Probable acyl-CoA dehydrogenase FadE24 (fadE24), Mycobacterium tuberculosis

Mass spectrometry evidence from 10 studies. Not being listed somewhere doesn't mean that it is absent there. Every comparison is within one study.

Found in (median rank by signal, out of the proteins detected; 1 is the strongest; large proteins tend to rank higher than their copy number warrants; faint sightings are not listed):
• cultured cells — #240 of 2100 (10 studies, middle half 150 to 340)

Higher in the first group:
• DETA/NO (20 h) vs untreated — Mycobacterium tuberculosis H37Rv cultured in Middlebrook 7H9 broth — 2.5x (n=3)
• zinc-limited vs zinc-replete medium — Mycobacterium tuberculosis H37Rv cultures in Sauton's medium — 2.1x (n=3)
• streptomycin and telaprevir vs streptomycin alone — cell pellets of Mycobacterium tuberculosis cultures — 1.5x (n=3)
• streptomycin and telaprevir vs streptomycin alone — culture supernatant of Mycobacterium tuberculosis — 1.6x (n=3)